Polr2h – DNA-directed RNA polymerases I, II, and III subunit RPABC3 in Cricetulus griseus

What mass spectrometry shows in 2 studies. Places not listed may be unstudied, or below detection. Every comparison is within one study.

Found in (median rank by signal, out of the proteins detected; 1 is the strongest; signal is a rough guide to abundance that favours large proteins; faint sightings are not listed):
* CHO-K1 cells; rank 1700 of 5000 (2 studies, 1300 to 2000)
* CHO-K1GS cells; rank 2200 of 4700 (1 study)

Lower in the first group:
* non-antibody-producing CHO-K1GS cells grown in shake-flask culture | stationary phase (168 h) vs exponential growth phase (96 h) | 1.7x (n=4)